cspg4 (Chondroitin sulfate proteoglycan 4), Danio rerio

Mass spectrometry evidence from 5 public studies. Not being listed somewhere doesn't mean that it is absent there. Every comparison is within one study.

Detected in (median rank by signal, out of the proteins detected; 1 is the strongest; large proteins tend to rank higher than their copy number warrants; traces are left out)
PAC2 cells: #880 of 6400 (1 study)
embryo: #1800 of 7700 (1 study)
ventricle: #1600 of 5000 (1 study)
larva: #2100 of 6000 (1 study)
larval trunk: #2700 of 5700 (1 study)